# ME3 Malic enzyme, Felis catus [A0ABI7YKI8]

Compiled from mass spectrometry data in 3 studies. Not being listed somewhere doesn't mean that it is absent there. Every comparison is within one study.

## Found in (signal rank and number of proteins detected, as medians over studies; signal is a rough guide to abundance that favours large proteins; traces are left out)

  brain | rank 130 of 1300 (1 study)
  renal medulla | rank 240 of 2400 (1 study)
  renal cortex | rank 560 of 2600 (1 study)
  oocytes | rank 1700 of 3200 (1 study)